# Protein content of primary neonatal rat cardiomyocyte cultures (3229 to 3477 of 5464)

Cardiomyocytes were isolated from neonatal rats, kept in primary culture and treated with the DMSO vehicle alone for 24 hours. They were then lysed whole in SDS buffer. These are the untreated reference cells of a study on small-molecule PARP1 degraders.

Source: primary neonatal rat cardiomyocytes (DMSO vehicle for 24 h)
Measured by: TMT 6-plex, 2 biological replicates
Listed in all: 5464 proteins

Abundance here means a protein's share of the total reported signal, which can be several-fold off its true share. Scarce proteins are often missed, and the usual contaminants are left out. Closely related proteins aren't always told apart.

rank,gene,description,amount (ppm)
3229,Mycbp2,D4A2D3_RAT Protein Mycbp2,40
3230,Ahctf1,D3ZZZ0_RAT Protein Ahctf1,40
3231,Fryl,D3ZQY4_RAT Protein Fryl,40
3232,Xpnpep3,Xaa-Pro aminopeptidase 3,40
3233,UPSP:K1CI_HUMAN,,40
3234,Ntan1,D4A5M3_RAT Protein Ntan1,40
3235,Osbpl5,G3V8S8_RAT Oxysterol-binding protein,40
3236,Uckl1,D3ZYQ8_RAT Uridine-cytidine kinase,40
3237,Mrpl4,"D4A131_RAT Mitochondrial ribosomal protein L4 (Predicted), isoform CRA_b",40
3238,Otud4,F1M7Q7_RAT Protein Otud4,40
3239,Naa30,D3ZWS6_RAT Protein Naa30,40
3240,Bphl,Q3B8N9_RAT Biphenyl hydrolase-like (Serine hydrolase),40
3241,Mcts1,Malignant T-cell-amplified sequence 1,40
3242,Vav2,D3ZYG0_RAT Protein Vav2,40
3243,Rabgef1,G3V631_RAT Protein Rabgef1,40
3244,Ostf1,Osteoclast-stimulating factor 1,39
3245,Zwilch,D3ZG58_RAT Protein Zwilch,39
3246,Mpa2l,F1LW83_RAT Protein LOC498435,39
3247,Prnp,Major prion protein,39
3248,Nbea,F1LX73_RAT Protein Nbea,39
3249,Ilvbl,"D4ACG2_RAT IlvB (Bacterial acetolactate synthase)-like (Predicted), isoform CRA_c",39
3250,Cask,Peripheral plasma membrane protein CASK,39
3251,Tmed3,Transmembrane emp24 domain-containing protein 3,39
3252,Flad1,D4A4P4_RAT Protein Flad1,39
3253,Ube2q2l,D4ADP2_RAT Protein Ube2q2l,39
3254,Psmb9,Q6MGA6_RAT Proteasome subunit beta type,39
3255,Atp6v1g1,"B2GUV5_RAT ATPase, H transporting, lysosomal V1 subunit G1",39
3256,H2afy2,B1WC28_RAT Histone H2A,39
3257,Slc44a2,Choline transporter-like protein 2,39
3258,Rab34,Ras-related protein Rab-34,39
3259,Uqcc,Q32Q54_RAT Protein Uqcc,39
3260,Itch,G3V8C2_RAT E3 ubiquitin-protein ligase,39
3261,Rpa2,Replication protein A 32 kDa subunit,39
3262,Dffa,"Q498U6_RAT DNAation factor, alpha subunit",39
3263,Get4,F1LXF5_RAT Protein Get4,39
3264,Rps6kb1,Ribosomal protein S6 kinase beta-1,39
3265,Gnl1,Guanine nucleotide-binding protein-like 1,39
3266,Penk,Proenkephalin-A,39
3267,Cdkn2aip,CDKN2A-interacting protein,39
3268,Gemin5,D3ZGD0_RAT Protein Gemin5,39
3269,Clic6,Chloride intracellular channel protein 6,39
3270,Pfdn4,M0R5N4_RAT Protein LOC100366237,39
3271,Ralbp1,"Q5FVT1_RAT RCG55460, isoform CRA_a",39
3272,Gar1,H/ACA ribonucleoprotein complex subunit 1,39
3273,Mapk3,Mitogen-activated protein kinase 3,39
3274,LOC100911029,M0R7Y8_RAT Protein LOC100911029,39
3275,Dgka,Diacylglycerol kinase alpha,39
3276,Fn3krp,B2RYN1_RAT Fructosamine-3-kinase-related protein,39
3277,Pqbp1,Polyglutamine-binding protein 1,39
3278,Sidt2,SID1 transmembrane family member 2,39
3279,Q5U2Q3,Ester hydrolase C11orf54 homolog,39
3280,D3ZFB1,D3ZFB1_RAT Uncharacterized protein,39
3281,Trmu,Mitochondrial tRNA-specific 2-thiouridylase 1,39
3282,Oas1a,2'-5'-oligoadenylate synthase 1A,39
3283,Spast,Spastin,39
3284,Saraf,Store-operated calcium entry-associated regulatory factor,39
3285,Thoc7,F1LXS6_RAT Protein Thoc7,38
3286,Pip4k2b,Phosphatidylinositol 5-phosphate 4-kinase type-2 beta,38
3287,RGD1307830,D3ZV63_RAT Protein RGD1307830,38
3288,Zfp498,D4A6L5_RAT Protein Zfp498,38
3289,Phlda3,Pleckstrin homology-like domain family A member 3,38
3290,Cyth1,Cytohesin-1,38
3291,Ubr3,D4A7F0_RAT Protein Ubr3,38
3292,Nob1,RNA-binding protein NOB1,38
3293,Fam45a,F1LNS2_RAT Protein Fam45a,38
3294,Rtraf,"RNA transcription, translation and transport factor protein",38
3295,Ubxn6,M0RAE4_RAT Protein Ubxn6,38
3296,Mospd1,Motile sperm domain-containing protein 1,38
3297,Ggct,D3ZPV8_RAT Protein Ggct,38
3298,Enpp3,Ectonucleotide pyrophosphatase/phosphodiesterase family member 3,38
3299,Tubb2b,Tubulin beta-2B chain,38
3300,Araf,Serine/threonine-protein kinase A-Raf,38
3301,Mrps2,D3ZY44_RAT Protein Mrps2,38
3302,Gcc2,GRIP and coiled-coil domain-containing protein 2,38
3303,Hspbp1,Hsp70-binding protein 1,38
3304,Arhgap27,Rho GTPase-activating protein 27,38
3305,Anapc4,"D3ZUB7_RAT Anaphase promoting complex subunit 4, isoform CRA_a",38
3306,Tmed5,Transmembrane emp24 domain-containing protein 5,38
3307,Ppie,Q7TP89_RAT Peptidyl-prolyl cis-trans isomerase,38
3308,Rbm38,D3ZGE9_RAT Protein Rbm38,38
3309,Slc27a4,G3V7V3_RAT Protein Slc27a4,38
3310,Rab21,Ras-related protein Rab-21,38
3311,Slc39a14,D3ZZM0_RAT Protein Slc39a14,38
3312,Ranbp9,F1LVV3_RAT Protein Ranbp9,38
3313,Mrpl11,Large ribosomal subunit protein uL11m,38
3314,Tppp3,Tubulin polymerization-promoting protein family member 3,38
3315,Plekho2,D3Z9K4_RAT Protein Plekho2,38
3316,Nav2,F1LR12_RAT Protein Nav2,38
3317,Pcid2,F1MAF5_RAT Protein Pcid2,38
3318,Vars2,"Valine--tRNA ligase, mitochondrial",38
3319,Meiob,Meiosis-specific with OB domain-containing protein,38
3320,Vps11,D3ZTB4_RAT Protein Vps11,38
3321,Dhrs11,G3V978_RAT Protein Dhrs11,38
3322,Ssu72,RNA polymerase II subunit A C-terminal domain phosphatase SSU72,38
3323,Phrf1,PHD and RING finger domain-containing protein 1,38
3324,RGD1309762,F1LZX5_RAT Protein RGD1309762,38
3325,Ankrd28,F1M400_RAT Protein Ankrd28,38
3326,Aldh1a3,Retinaldehyde dehydrogenase 3,38
3327,Rdh13,D3ZFR9_RAT Protein Rdh13,38
3328,E9PTK8,##E9PTK8_RAT ##Protein Lmo7,38
3329,Pex1,D3ZZB2_RAT Similar to peroxisome biogenesis factor 1 (Predicted),37
3330,Ppp1r3a,D3ZM60_RAT Protein Ppp1r3a,37
3331,Aven,"D3Z853_RAT Apoptosis, caspase activation inhibitor (Predicted), isoform CRA_c",37
3332,Mrpl40,Large ribosomal subunit protein mL40,37
3333,Ftsj3,pre-rRNA 2'-O-ribose RNA methyltransferase FTSJ3,37
3334,Thoc1,THO complex subunit 1,37
3335,Macrod1,ADP-ribose glycohydrolase MACROD1,37
3336,Gla,D3ZJF9_RAT Protein Gla,37
3337,Pde4b,"3',5'-cyclic-AMP phosphodiesterase 4B",37
3338,Trappc4,Trafficking protein particle complex subunit 4,37
3339,Surf6,Q5BJZ4_RAT Protein Surf6,37
3340,Tmem168,Transmembrane protein 168,37
3341,Caskin2,D4A9T0_RAT Cask-interacting protein 2 (Predicted),37
3342,Npr3,Atrial natriuretic peptide receptor 3,37
3343,D4AB12,D4AB12_RAT Uncharacterized protein,37
3344,Pbk,A1L1J7_RAT PDZ binding kinase,37
3345,Gtf2b,Transcription initiation factor IIB,37
3346,Ubr7,Q642A8_RAT Protein Ubr7,37
3347,Polr2e,"DNA-directed RNA polymerases I, II, and III subunit RPABC1",37
3348,Ighm,Immunoglobulin heavy constant epsilon,37
3349,Uhrf1bp1,D3ZMR2_RAT Protein Uhrf1bp1,37
3350,Kif3c,Kinesin-like protein KIF3C,37
3351,Prpsap1,Phosphoribosyl pyrophosphate synthase-associated protein 1,37
3352,Dap,Death-associated protein 1,37
3353,Bicd1,D4ADZ2_RAT Bicaudal D homolog 1 (Drosophila) (Predicted),37
3354,Pde4a,"3',5'-cyclic-AMP phosphodiesterase 4A",37
3355,Cyb5a,Cytochrome b5,37
3356,Aif1,Allograft inflammatory factor 1,37
3357,C2cd2,Q6P691_RAT Protein C2cd2,37
3358,Cmss1,Protein CMSS1,37
3359,Kif13b,Q70AM4_RAT Kinesin 13B,37
3360,Nek6,Serine/threonine-protein kinase Nek6,37
3361,Coil,E9PTJ1_RAT Protein Coil,37
3362,Mt1,Metallothionein-1,37
3363,Smndc1,Survival of motor neuron-related-splicing factor 30,37
3364,Lgalsl,B4F7A3_RAT Galectin,37
3365,Mt-atp8,ATP synthase F(0) complex subunit 8,37
3366,Nup62,Nuclear pore glycoprotein p62,37
3367,Rer1,Protein RER1,36
3368,Ano10,D3ZF54_RAT Anoctamin,36
3369,Cyp27a1,"Sterol 26-hydroxylase, mitochondrial",36
3370,Sgce,Epsilon-sarcoglycan,36
3371,Trpv2,Transient receptor potential cation channel subfamily V member 2,36
3372,Zfp598,D3ZR64_RAT Protein Zfp598,36
3373,Rab28,Ras-related protein Rab-28,36
3374,Tpp1,Tripeptidyl-peptidase 1,36
3375,Abhd14b,Putative protein-lysine deacylase ABHD14B,36
3376,Baiap2,BAR/IMD domain-containing adapter protein 2,36
3377,Ppm1k,Protein phosphatase Mn(2+)-dependent 1K,36
3378,Bbs4,D4A8B1_RAT Bardet-Biedl syndrome 4 homolog (Human) (Predicted),36
3379,Exoc6,Exocyst complex component 6,36
3380,Commd6,D4A8E7_RAT Protein Commd6,36
3381,Mrpl28,D3ZJY1_RAT Protein Mrpl28,36
3382,Vps25,Vacuolar protein-sorting-associated protein 25,36
3383,Mink1,Misshapen-like kinase 1,36
3384,Cd81,Q6P9V1_RAT CD81 antigen,36
3385,Eefsec,B5DEJ5_RAT Eefsec protein,36
3386,Mrps11,D4A040_RAT Protein Mrps11,36
3387,Dhtkd1,2-oxoadipate dehydrogenase complex component E1,36
3388,Tor3a,Torsin-3A,36
3389,Xpo7,F1LQM9_RAT Protein Xpo7,36
3390,Them4,Acyl-coenzyme A thioesterase THEM4,36
3391,Tpmt,Thiopurine S-methyltransferase,36
3392,Nudt1,Oxidized purine nucleoside triphosphate hydrolase,36
3393,Col6a3,D4A111_RAT Protein Col6a3,36
3394,Pdha1l1,"F7FKI5_RAT Pyruvate dehydrogenase E1 component subunit alpha, somatic form, mitochondrial",36
3395,Dlgap4,Disks large-associated protein 4,36
3396,Nsdhl,"Sterol-4-alpha-carboxylate 3-dehydrogenase, decarboxylating",36
3397,Wdr43,G3V920_RAT Protein Wdr43,36
3398,Dcaf11,DDB1- and CUL4-associated factor 11,36
3399,Magt1,G3V9X8_RAT Magnesium transporter protein 1,36
3400,Gkap1,G kinase-anchoring protein 1,36
3401,Tamm41,"Phosphatidate cytidylyltransferase, mitochondrial",35
3402,Hhatl,"D4A9P9_RAT Gup1, glycerol uptake/transporter homolog (Yeast) (Predicted)",35
3403,Ccdc43,Coiled-coil domain-containing protein 43,35
3404,Mrpl19,D4A4A9_RAT Protein Mrpl19,35
3405,Nfic,O70188_RAT Nuclear factor 1,35
3406,Rbm28,D4A5K7_RAT Protein Rbm28,35
3407,Mcee,"D4A197_RAT Methylmalonyl CoA epimerase (Predicted), isoform CRA_d",35
3408,Hs1bp3,D4A6D9_RAT Protein Hs1bp3,35
3409,Pcbp4,D3ZCS3_RAT Protein Pcbp4,35
3410,Git2,ARF GTPase-activating protein GIT2,35
3411,Smcr8,D3ZJR6_RAT Protein Smcr8,35
3412,Wdr77,Methylosome protein WDR77,35
3413,Pdxp,Chronophin,35
3414,Fsd1l,D3ZC90_RAT Protein Fsd1l,35
3415,Pawr,G3V6S1_RAT PRKC apoptosis WT1 regulator protein,35
3416,Itgb2,F7F4S8_RAT Integrin beta,35
3417,Ylpm1,YLP motif-containing protein 1,35
3418,Ubqln2,D4AA63_RAT Protein Ubqln2,35
3419,Stag2,D3ZXT2_RAT Protein Stag2,35
3420,Wnk2,D3ZMJ7_RAT Protein Wnk2,35
3421,Vcam1,Vascular cell adhesion protein 1,35
3422,Btaf1,F1LW16_RAT Protein Btaf1,35
3423,Ptar1,D3ZWG9_RAT Protein Ptar1,35
3424,Rap1gap2,"D3ZPI4_RAT GTPase activating RANGAP domain-like 4 (Predicted), isoform CRA_a",35
3425,Tmem119,B2RYL3_RAT Protein Tmem119,35
3426,Tex264,Q5XIF0_RAT Protein Tex264,35
3427,Chmp5,Charged multivesicular body protein 5,35
3428,Trmt1l,tRNA (guanine(27)-N(2))-dimethyltransferase,35
3429,Ppp1r8,B1WC70_RAT Protein Ppp1r8,35
3430,Brd9,"D4ACF5_RAT Bromodomain containing 9 (Predicted), isoform CRA_a",35
3431,Hexim1,Protein HEXIM1,35
3432,Pkia,cAMP-dependent protein kinase inhibitor alpha,35
3433,Rabggtb,Geranylgeranyl transferase type-2 subunit beta,35
3434,Chkb,Choline/ethanolamine kinase,35
3435,Exoc5,Exocyst complex component 5,35
3436,Tbk1,D4A7D3_RAT Protein Tbk1,35
3437,Degs1,Sphingolipid delta(4)-desaturase DES1,35
3438,Sdf4,45 kDa calcium-binding protein,35
3439,Commd2,"D3ZLN7_RAT COMM domain containing 2 (Predicted), isoform CRA_c",35
3440,LOC100910540,G3V656_RAT Protein LOC100910540,34
3441,Cdc42ep1,Cdc42 effector protein 1,34
3442,Dmxl1,D4AA13_RAT Protein Dmxl1,34
3443,Rwdd4,RWD domain-containing protein 4,34
3444,Gosr1,Golgi SNAP receptor complex member 1,34
3445,Slc27a3,D3ZJA9_RAT Protein Slc27a3,34
3446,Or51f1f,##D3ZAF1_RAT ##Protein Olr75,34
3447,Ccpg1,"D4AE99_RAT Cell cycle progression 1 (Predicted), isoform CRA_b",34
3448,Jmjd6,Bifunctional arginine demethylase and lysyl-hydroxylase JMJD6,34
3449,Uqcrq,Cytochrome b-c1 complex subunit 8,34
3450,Rsf1,D3ZGQ8_RAT Protein Rsf1,34
3451,Fam3c,Protein FAM3C,34
3452,Zfp326,M0R440_RAT Zinc finger protein 326,34
3453,Slc39a7,Zinc transporter SLC39A7,34
3454,Aup1,Lipid droplet-regulating VLDL assembly factor AUP1,34
3455,Mrps25,Small ribosomal subunit protein mS25,34
3456,Ttc38,D4ACL2_RAT Protein Ttc38,34
3457,Homer2,Homer protein homolog 2,34
3458,Adam10,F1M8W5_RAT Disintegrin and metalloproteinase domain-containing protein 10,34
3459,Asap1,"Arf-GAP with SH3 domain, ANK repeat and PH domain-containing protein 1",34
3460,Ppp2cb,Serine/threonine-protein phosphatase 2A catalytic subunit beta isoform,34
3461,Gab1,D3ZAL7_RAT Protein Gab1,34
3462,Spry4,D3ZJA3_RAT Protein Spry4,34
3463,Rab5b,A1L1J8_RAT Protein Rab5b,34
3464,Sfr1,Swi5-dependent recombination DNA repair protein 1 homolog,34
3465,Ndufaf4,NADH dehydrogenase [ubiquinone] 1 alpha subcomplex assembly factor 4,34
3466,Mtx1,B0BN02_RAT Mtx1 protein,34
3467,Nop16,Nucleolar protein 16,34
3468,Snf8,Vacuolar-sorting protein SNF8,34
3469,Prorp,Mitochondrial ribonuclease P catalytic subunit,34
3470,Trim16,D3ZW47_RAT Protein Trim16,34
3471,Nefh,Neurofilament heavy polypeptide,34
3472,Ephx2,Q5RKK3_RAT Bifunctional epoxide hydrolase 2,34
3473,Rdh14,D3ZUY0_RAT Protein Rdh14,34
3474,Rnf123,E3 ubiquitin-protein ligase RNF123,34
3475,Bche,Q9JKC1_RAT Butyrylcholinesterase,34
3476,Car13,B5DFG6_RAT Car13 protein,34
3477,Mrpl30,Large ribosomal subunit protein uL30m,34